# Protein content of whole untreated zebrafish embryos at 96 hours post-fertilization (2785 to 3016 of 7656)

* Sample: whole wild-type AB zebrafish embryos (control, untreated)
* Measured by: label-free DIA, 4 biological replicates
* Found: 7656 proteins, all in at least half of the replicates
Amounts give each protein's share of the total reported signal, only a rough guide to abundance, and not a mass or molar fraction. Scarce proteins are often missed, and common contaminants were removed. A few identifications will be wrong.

Caveolin (im:6902906): 27 ppm; Sorting nexin (fa55b10): 27 ppm; Slow troponin T (tnnt1): 27 ppm; Translin-associated protein X (zgc:114078): 27 ppm; Protein quaking-A (qkia): 27 ppm; Ubiquitin-associated protein 2-like isoform X1 (ubap2l): 27 ppm; Peptidyl-prolyl cis-trans isomerase (ppil3): 27 ppm; ATPase inhibitor B, mitochondrial (atp5if1b): 27 ppm; RNA polymerase-associated protein RTF1 homolog (wu:fa04h07): 27 ppm; Phosducin-like (fc06a08): 27 ppm; Arginine and glutamate-rich protein 1-B (arglu1b): 27 ppm; V-ral simian leukemia viral oncogene homolog Bb (Ras related) (zgc:86798): 27 ppm; MAX dimerization protein MGA a (im:7137698): 27 ppm; Long-chain-fatty-acid--CoA ligase (acsl2): 27 ppm; Cytochrome P450, family 3, subfamily c, polypeptide 1 (CYP3A): 27 ppm; Myb-binding protein 1A-like protein (mybbp1a): 27 ppm; Spastin (spast): 27 ppm.
cysteine desulfurase (fb50g03): 27 ppm; Tubulin beta chain (si:ch211-9a18.2): 27 ppm; Caveolin (CAV1): 27 ppm; Tetraspanin (zgc:114050): 27 ppm; Protein archease (zbtb8os): 27 ppm; AT-rich interactive domain-containing protein 3A (arid3a): 27 ppm; Protein FAM50A (fam50a): 27 ppm; RNA-binding protein 47 (rbm47): 27 ppm; RNA-binding motif, single stranded-interacting protein 2a (rbms2a): 27 ppm; Serine/threonine protein phosphatase 2A regulatory subunit (zgc:77529): 27 ppm; 5-hydroxyisourate hydrolase (urah): 27 ppm; peptidylprolyl isomerase (wu:fa03h10): 27 ppm; Mitochondrial import inner membrane translocase subunit Tim21 (si:dkey-118j18.1): 27 ppm; Pre-mRNA-splicing regulator WTAP (wtap): 27 ppm; Polypyrimidine tract-binding protein 3 (ptbp3): 27 ppm; THO complex subunit 5 homolog (thoc5): 27 ppm; Serine/threonine-protein kinase TAO2 isoform X1 (taok2a): 27 ppm.
UTP--glucose-1-phosphate uridylyltransferase (ugp2b): 27 ppm; LOC567531 protein (LOC567531): 27 ppm; Myosin-11 isoform X1 (myh11a): 27 ppm; DGCR8 microprocessor complex subunit (sb:eu827): 27 ppm; Retinal G protein coupled receptor b (zgc:109930): 27 ppm; Cadherin-17 (wu:fb65d02): 27 ppm; Desmoglein-2 (si:ch73-74h11.1): 27 ppm; Coagulation factor XIII A chain (f13a1): 27 ppm; GTP-binding protein 1 isoform X1 (gtpbp1): 27 ppm; ethanolamine-phosphate cytidylyltransferase (zgc:103434): 26 ppm; Plexin B2 (plxnB2): 26 ppm; U3 small nucleolar RNA-associated protein 18 homolog (zgc:153384): 26 ppm; Transmembrane 9 superfamily member (wu:fi20b05): 26 ppm; Very-long-chain 3-oxoacyl-CoA reductase-A (hsd17b12a): 26 ppm; Wiskott-Aldrich syndrome protein family member (zgc:56010): 26 ppm; RNA-binding motif, single stranded-interacting protein 1a (rbms1a): 26 ppm; N-acetylneuraminate lyase (npl): 26 ppm.
Signal transducing adapter molecule 1 isoform X1 (wu:fv75b10): 26 ppm; Nucleolar MIF4G domain-containing protein 1 isoform 1 (si:ch211-266o5.1): 26 ppm; Atl2 protein (wu:fc06e01): 26 ppm; WAS/WASL-interacting protein family member 2 isoform X1 (wipf2a): 26 ppm; THO complex 3 (zgc:100815): 26 ppm; Sulfotransferase (id:ibd1140): 26 ppm; Large ribosomal subunit protein uL4m (mrpl4): 26 ppm; Sodium/potassium-transporting ATPase subunit alpha (atp1a1l2): 26 ppm; Ribosomal RNA processing protein 1 homolog A (rrp1): 26 ppm; Cytochrome c oxidase subunit 5A, mitochondrial (cox5a): 26 ppm; Regucalcin (rgn): 26 ppm; Probable thiopurine S-methyltransferase (tpmt): 26 ppm; Ecm29 proteasome adaptor and scaffold (kiaa0368): 26 ppm; Rho guanine nucleotide exchange factor 2 isoform X1 (arhgef2): 26 ppm; Potassium/chloride cotransporter kcc2 (SLC12A5): 26 ppm; Synaptotagmin binding, cytoplasmic RNA interacting protein, like (zgc:55901): 26 ppm; Charged multivesicular body protein 2b (chmp2b): 26 ppm.
O-GlcNAcase-like (mgea5l): 26 ppm; Testin (zgc:92091): 26 ppm; urocanate hydratase (uroc1): 26 ppm; CCR4-NOT transcription complex subunit 2 isoform X1 (cnot2): 26 ppm; COP9 signalosome complex subunit 5 (cops5): 26 ppm; Nexilin (CH211-232D19.9): 26 ppm; Phosphatidylinositol-3-phosphatase SAC1-B (sacm1lb): 26 ppm; Purine nucleoside phosphorylase (zgc:86889): 26 ppm; ER membrane protein complex subunit 4 (emc4): 26 ppm; Rho-related GTP-binding protein RhoA-A (rhoaa): 26 ppm; PDZ and LIM domain 5 isoform 2 (zgc:56116): 26 ppm; Perilipin (si:rp71-61h23.4): 26 ppm; Cell adhesion molecule 3 isoform X1 (cadm3): 26 ppm; Tuftelin-interacting protein 11 (tfip11): 26 ppm; Gephyrin isoform X1 (gphna): 26 ppm; Mortality factor 4-like 1 (zgc:92289): 26 ppm; SWI/SNF-related matrix-associated actin-dependent regulator of chromatin subfamily E member 1 isoform X1 (smarce1): 26 ppm.
Gap junction alpha-1 protein (gja1): 26 ppm; N-terminal EF-hand calcium-binding protein 2 (im:6912315): 26 ppm; Adipocyte plasma membrane-associated protein (apmap): 26 ppm; Transmembrane protein 256 (tmem256): 26 ppm; Serine/threonine-protein kinase DCLK2-like (dclk2b): 26 ppm; Protein FAM135A isoform X1 (fam135a): 26 ppm; Fumarylacetoacetase (fah): 26 ppm; YLP motif-containing 1 (ylpm1): 26 ppm; Si:ch211-14a17.7 (zp3f.1): 26 ppm; choline-phosphate cytidylyltransferase (zgc:110237): 26 ppm; Alpha-2-macroglobulin-like isoform X2 (a2ml): 26 ppm; alanine transaminase (gpt2): 26 ppm; Serine/threonine protein phosphatase 2A regulatory subunit (ppp2r5e2): 26 ppm; Phosphoribosyl pyrophosphate synthase-associated protein 1 (prpsap1): 26 ppm; SRP receptor subunit alpha (srpr): 26 ppm; cAMP-dependent protein kinase (prkacaa): 26 ppm; Integrin alpha-7 (itga7): 26 ppm.
UDP-N-acetylglucosamine pyrophosphorylase 1 (fb63d12): 26 ppm; Methanethiol oxidase (selenbp1): 26 ppm; glutathione transferase (si:dkey-8m7.1): 26 ppm; Annexin (zgc:92888): 26 ppm; Endophilin-A1 (sh3gl2): 26 ppm; Neurofilament medium chain b (nefm): 26 ppm; Calbindin 2 (calb2): 26 ppm; Protein Z, vitamin K-dependent plasma glycoprotein a (wu:fj51g06): 26 ppm; Glycine N-methyltransferase (gnmt): 26 ppm; Peroxisomal multifunctional enzyme type 2 isoform X1 (hsd17b4): 26 ppm; Pyroglutamyl-peptidase I (zgc:109902): 26 ppm; 28S ribosomal protein S34, mitochondrial (fa19c10): 26 ppm; Leucine zipper transcription factor-like protein 1 (fb53f12): 26 ppm; Vang-like protein 2 (vangl2): 26 ppm; Tenascin isoform X3 (tnc): 26 ppm; Heat shock 70 kDa protein 12A isoform X1 (zgc:153612): 26 ppm; Uncharacterized protein LOC550326 precursor (fi12h07): 26 ppm.
Endophilin-B2 isoform X1 (sh3glb2b): 26 ppm; Actinodin3 (si:ch211-237l4.2): 26 ppm; SH3-containing GRB2-like protein 3-interacting protein 1 isoform X12 (sgip1a): 26 ppm; Midkine a (zgc:86655): 26 ppm; Transportin 2 (Importin 3, Karyopherin beta 2b) (tnpo2): 26 ppm; Synaptotagmin (syt2a): 26 ppm; G-rich RNA sequence-binding factor 1 (wu:fb62c04): 26 ppm; Serine/threonine-protein phosphatase (zgc:56227): 26 ppm; Geranylgeranyl transferase type-1 subunit beta (zgc:114070): 26 ppm; Protein transport protein Sec24B isoform X1 (sec24b): 26 ppm; non-specific serine/threonine protein kinase (cb422): 26 ppm; Small ribosomal subunit protein mS39 (ptcd3): 26 ppm; Plexin-A1 isoform X1 (plxna1a): 26 ppm; Trans-1,2-dihydrobenzene-1,2-diol dehydrogenase (dhdh): 26 ppm; Heterogeneous nuclear ribonucleoprotein A3 (hnrnpa3): 26 ppm; Nuclear pore complex protein Nup50 (wu:fb78a08): 26 ppm; RNA helicase (LOC108179221): 26 ppm.
Programmed cell death protein 4 (wu:fa55g03): 26 ppm; Citrate lyase beta-like (zgc:136594): 26 ppm; Agrin (agrn): 26 ppm; Multiple myeloma tumor-associated protein 2 (zgc:63882): 26 ppm; Phospholipase D family, member 7 (si:dkeyp-110e4.6): 26 ppm; Glycogenin 1b (gygl): 25 ppm; Large ribosomal subunit protein bL9m (wu:fa98b03): 25 ppm; G/T mismatch-specific thymine DNA glycosylase (tdg): 25 ppm; Nucleoside diphosphate kinase (nme3): 25 ppm; Saccharopine dehydrogenase b (zgc:101527): 25 ppm; Si:dkey-82j4.2 (si:dkey-82j4.2): 25 ppm; Family with sequence similarity 114 member A2 (fam114a2): 25 ppm; Protein SON (si:dkey-67c22.2): 25 ppm; Disks large homolog 3 isoform X1 (dlg3): 25 ppm; Transcription factor AP-2-alpha (tfap2a): 25 ppm; Syntaxin-binding protein 1 (stxbp1b): 25 ppm; Nucleoporin NUP35 (nup35): 25 ppm.
Triadin (si:ch211-266g18.10): 25 ppm; Nucleoporin p58/p45 isoform X1 (nup58): 25 ppm; DNA methyltransferase 1-associated protein 1 (zgc:55593): 25 ppm; GTP-binding protein 6 isoform X1 (gtpbp6): 25 ppm; Serine/threonine kinase 38a (zgc:55572): 25 ppm; Integrin, alpha 6b precursor (zgc:113088): 25 ppm; DNA mismatch repair protein (wu:fb36c12): 25 ppm; SWI/SNF complex subunit SMARCC2 (si:dkeyp-114f9.3): 25 ppm; Cartilage oligomeric matrix protein (Tsp-4b): 25 ppm; Calcium homeostasis endoplasmic reticulum protein (scaf6): 25 ppm; AP-3 complex subunit delta-1 isoform X1 (ap3d1): 25 ppm; Syntaxin 7-like (stx7l): 25 ppm; Equilibrative nucleoside transporter 1 isoform X1 (slc29a1): 25 ppm; Ankyrin-2 isoform X1 (ank2b): 25 ppm; Serine/threonine-protein kinase RIO3 (wu:fb10c11): 25 ppm; NAD kinase 2, mitochondrial (nadk2): 25 ppm; Transmembrane emp24 domain-containing protein 7 precursor (zgc:76996): 25 ppm.
Nuclear cap-binding protein subunit 1 (ncbp1): 25 ppm; Zinc finger protein castor homolog 1 isoform X1 (casz1): 25 ppm; Poly [ADP-ribose] polymerase (parp3): 25 ppm; Drebrin-like (zgc:91835): 25 ppm; Succinate dehydrogenase [ubiquinone] cytochrome b small subunit B, mitochondrial (sdhdb): 25 ppm; Ribosomal oxygenase 1 (riox1): 25 ppm; Hemicentin 2 (hmcn2): 25 ppm; U6 snRNA-associated Sm-like protein LSm1 (zgc:101136): 25 ppm; Laminin subunit beta-4 (lamb4): 25 ppm; Abl interactor 2 isoform X1 (zgc:136560): 25 ppm; ATP-dependent 6-phosphofructokinase (pfkmb): 25 ppm; V-type proton ATPase subunit F (zgc:92923): 25 ppm; Uncharacterized protein LOC541492 (zgc:110843): 25 ppm; RAB39B, member RAS oncogene family (rab39b): 25 ppm; Plakophilin-1 (pkp1): 25 ppm; Glucosamine-6-phosphate isomerase (zgc:110691): 25 ppm; Biliverdin reductase A (zgc:153046): 25 ppm.
Hsp70 binding protein (zgc:55259): 25 ppm; Synapsin IIb (zgc:123199): 25 ppm; Nuclear receptor-binding protein (si:dkey-12h9.7): 25 ppm; tRNA selenocysteine 1-associated protein 1-like (trnau1apl): 25 ppm; Ketimine reductase mu-crystallin (zgc:158843): 25 ppm, found in 3 of 4; Endoplasmic reticulum transmembrane helix translocase (atp13a1): 25 ppm; Rapunzel 5 (zgc:171577): 25 ppm; Exportin-7 isoform X1 (xpo7): 25 ppm; Large ribosomal subunit protein uL29m (id:ibd1090): 25 ppm; 7-dehydrocholesterol reductase (dhcr7): 25 ppm; Synaptopodin-2-like (LOC570526): 25 ppm; General transcription factor IIF subunit 2 (gtf2f2): 25 ppm; F-box only protein 22 (si:busm1-132m23.3): 25 ppm; Fatty acid synthase (fasn): 25 ppm; Activated leukocyte cell adhesion molecule b (fb53h09): 25 ppm; Complement factor properdin isoform X1 (si:ch73-237c6.1): 25 ppm; Neurocan b (ncanb): 25 ppm.
Ribonuclease H2 subunit C (fc08g11): 25 ppm; Myosin heavy chain 7-like (myh7l): 25 ppm; Ribonuclease (zgc:56307): 25 ppm; Synaptic vesicle glycoprotein 2B (sv2bb): 25 ppm; CD59 glycoprotein-like (LOC103910140): 25 ppm; Unconventional myosin-Id (myo1d): 25 ppm; Sec1 family domain containing 2 (zgc:110750): 25 ppm; Pcp4a (pcp4a): 25 ppm; Testis-expressed protein 10 homolog (tex10): 25 ppm; Zinc finger protein 865 (si:dkey-109n11.2): 25 ppm; DNA mismatch repair protein (zgc:55333): 25 ppm; Ankyrin repeat and FYVE domain-containing 1 (wu:fb69g03): 25 ppm; Si:dkey-180p18.9 (si:dkey-180p18.9): 25 ppm; Cysteine-rich protein 2 (si:dkey-174m14.1): 24 ppm; ATPase GET3 (get3): 24 ppm; Isochorismatase domain-containing protein 2 (isoc2): 24 ppm; Protein disulfide-isomerase (erp57l2): 24 ppm.
Troponin I, skeletal, slow c (CH1073-380L12.2): 24 ppm; Transporter (fj43h03): 24 ppm; WD repeat domain 36 (wu:fb33e10): 24 ppm; non-specific serine/threonine protein kinase (cdc42bpb): 24 ppm; Protein NDRG3 isoform X1 (ndrg3b): 24 ppm; Annexin (anx2b): 24 ppm; Serine (Or cysteine) proteinase inhibitor, clade A (Alpha-1 antiproteinase, antitrypsin), member 1, like precursor (serpina1l): 24 ppm; Si:ch211-13c6.2 (si:ch211-13c6.2): 24 ppm; Structural maintenance of chromosomes protein (cb788): 24 ppm; DnaJ (Hsp40) homolog, subfamily A, member 2, like (dnaja2l): 24 ppm; Evolutionarily conserved signaling intermediate in Toll pathway, mitochondrial (ecsit): 24 ppm.